**Aedes aegypti Peptidase C1A papain C-terminal domain-containing protein (5580010) [A0A1S4FMW6]**

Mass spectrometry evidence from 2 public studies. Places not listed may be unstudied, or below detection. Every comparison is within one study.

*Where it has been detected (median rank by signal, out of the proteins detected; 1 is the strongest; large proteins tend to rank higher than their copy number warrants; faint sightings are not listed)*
* embryo (Aedes aegypti with Wolbachia pipientis)	#240 of 1000 (1 study)
* testis (Aedes aegypti with Wolbachia pipientis)	#570 of 2400 (1 study)
* larva	#530 of 860 (1 study)